Mus musculus Shc2 (SHC-transforming protein 2)

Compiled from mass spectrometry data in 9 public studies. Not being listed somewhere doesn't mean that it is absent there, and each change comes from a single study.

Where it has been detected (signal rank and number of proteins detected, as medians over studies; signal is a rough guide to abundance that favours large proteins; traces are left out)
- hypothalamus; rank 3300 of 7100 (2 studies, 1800 to 4800)
- striatum; rank 3200 of 5100 (1 study)
- midbrain; rank 3300 of 5100 (1 study)
- NIH-3T3 cells; rank 3500 of 5700 (1 study)
- femur; rank 4100 of 6200 (1 study)
- forearm bone; rank 4300 of 6400 (1 study)
- thalamus; rank 5700 of 8800 (1 study)
- brain; rank 6500 of 9900 (1 study)

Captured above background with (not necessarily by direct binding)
- biotinylated proteins captured from hippocampal CA1 pyramidal neurons of mice; PSD95 intrabody-TurboID vs control TurboID, wild-type mice, 1 month: 3.8x (n=4)
- biotinylated proteins captured from hippocampal CA1 pyramidal neurons of mice; PSD95 intrabody-TurboID vs control TurboID, AppNL-G-F mice, 1 month: 3.4x (n=4)
- biotinylated proteins captured from hippocampal CA1 pyramidal neurons of mice; PSD95 intrabody-TurboID vs control TurboID, AppNL-G-F mice, 6 months: 4x (n=4)
- biotinylated proteins captured from hippocampal CA1 pyramidal neurons of mice; PSD95 intrabody-TurboID vs control TurboID: 2.8x (n=4)
- biotinylated proteins captured from hippocampal CA1 pyramidal neurons of mice; Homer1 intrabody-TurboID vs control TurboID: 4.1x (n=4)
- streptavidin pull-downs of APEX2-biotinylated proteins from the striatum of adult mice with Anxa1-Cre-targeted dopamine axons; Anxa1-Cre APEX2 pull-down vs Cre-negative control, Lrrk2 G2019S vehicle: quantified only in G2019S vehicle (n=3)